# At1g52510 ((thale cress) hypothetical protein), Arabidopsis thaliana

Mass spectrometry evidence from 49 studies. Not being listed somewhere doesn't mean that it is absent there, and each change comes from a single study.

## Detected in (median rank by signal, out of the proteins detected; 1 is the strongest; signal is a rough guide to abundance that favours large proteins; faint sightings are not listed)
* shoot  no. 510 of 4800 (4 studies, 200 to 3200)
* leaf  no. 560 of 2600 (12 studies, middle half 460 to 770)
* rosette  no. 610 of 2500 (5 studies, 530 to 1100)
* whole plant  no. 870 of 4600 (5 studies, 460 to 3600)
* seedling  no. 1000 of 4700 (11 studies, middle half 700 to 1400)
* seedling (Arabidopsis thaliana with Actinacidiphila bryophytorum)  no. 740 of 2400 (1 study)
* leaf epidermis (Arabidopsis thaliana with Fusarium graminearum)  no. 920 of 3600 (1 study)
* leaf epidermis  no. 940 of 3700 (1 study)
* seedling (Arabidopsis thaliana with Actinacidiphila cocklensis)  no. 830 of 2400 (1 study)
* seed  no. 1600 of 7800 (1 study)
* dry seed  no. 1800 of 2800 (1 study)

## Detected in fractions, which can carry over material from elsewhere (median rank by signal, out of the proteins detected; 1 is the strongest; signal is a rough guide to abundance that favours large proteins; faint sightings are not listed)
* leaf, thylakoid BN-PAGE band 2  no. 54 of 440 (1 study)
* leaf, thylakoid BN-PAGE band 3  no. 61 of 380 (1 study)
* leaf, thylakoid membranes  no. 320 of 2000 (1 study)
* shoot, thylakoids  no. 370 of 2600 (1 study)
* leaf, cell wall  no. 660 of 2300 (1 study)
* cell suspension culture, soluble fraction  no. 1400 of 6000 (1 study)
* seed, monosomes  no. 1500 of 6300 (1 study)

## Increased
* seeds of Arabidopsis thaliana accession Cvi-0 vs seeds of Arabidopsis thaliana accession Col-0; Cvi-0 vs Col-0, imbibed seeds, polysomal fraction: 2.5× (n=3)
* whole seedlings of Arabidopsis thaliana Col-0 grown 3 days in the dark; 24 h white light vs 0 h (etiolated): 2.4× (n=3)
* whole seedlings of Arabidopsis thaliana Col-0 grown 3 days in the dark; 48 h white light vs 0 h (etiolated): 5.1× (n=3)
* whole seedlings of Arabidopsis thaliana Col-0 grown 3 days in the dark; 72 h white light vs 0 h (etiolated): 7.5× (n=3)
* whole seedlings of Arabidopsis thaliana Col-0 grown 3 days in the dark; 96 h white light vs 0 h (etiolated): 7.8× (n=3)
* Arabidopsis thaliana Col-0 plants; carbon starvation vs control with carbon: 1.9× (n=4)

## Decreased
* leaves of mature rosette of Arabidopsis thaliana; ciaf1-1 mutant vs wild type Col-0: 1.4× (n=2)
* leaves of hydroponically grown Arabidopsis thaliana plants carrying dexamethasone-inducible HvCKX2 (DEX:CKX); cold (5 °C, 7 days) at low light vs 20 °C at standard light, both with dexamethasone: 3.3×
* leaves of 28-day-old Arabidopsis thaliana plants; pNHP1 line vs wild type: 1.7× (n=3)
* seeds of Arabidopsis thaliana accession Col-0; imbibed (48 h) vs after-ripened seeds, monosomal fraction: 4.3× (n=3)
* seeds of Arabidopsis thaliana accession Col-0; imbibed (48 h) vs freshly harvested seeds, polysomal fraction: 4.9× (n=3)
* 3-day-old Arabidopsis thaliana seedlings; bpg2 mutant with heterozygous uS10c deletion vs wild type: 7.1× (n=3)
* seedlings of Arabidopsis thaliana Col-0; 150 mM NaCl for 2 days vs untreated, in Col-0: 2.3× (n=3)
* whole Arabidopsis thaliana plants; var1-1 mutant vs wild type, under cold stress at 12 °C: 2.6× (n=3)
* shoots of 14-day-old Arabidopsis thaliana seedlings grown on MS Gelzan plates; proUBQ10::sfGFP-MfnG (OMY-producing) vs wild type: 2.1× (n=3)
* Arabidopsis thaliana Col-0 plants; nitrogen starvation vs control with nitrogen: 1.9× (n=4)
* Arabidopsis thaliana plants; nitrogen starvation vs control with nitrogen, in atg5 knockout: 3.9× (n=4)
* Arabidopsis thaliana plants; carbon starvation vs control with carbon, in atg8 nine-gene mutant: 1.6× (n=4)
* Arabidopsis thaliana plants; nitrogen starvation vs control with nitrogen, in atg8 nine-gene mutant: 1.8× (n=4)

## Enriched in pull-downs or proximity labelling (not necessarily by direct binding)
* anti-GFP pull-downs from three-week-old Arabidopsis thaliana plants; SWP73A-YFP pull-down vs YFP-only control: 5.2× (n=6)
* anti-GFP pull-downs from three-week-old Arabidopsis thaliana plants; SWP73B-YFP pull-down vs YFP-only control: 3.8× (n=6)
* anti-GFP pull-downs from three-week-old Arabidopsis thaliana plants; SWI3D-YFP pull-down vs YFP-only control: 3.1× (n=3)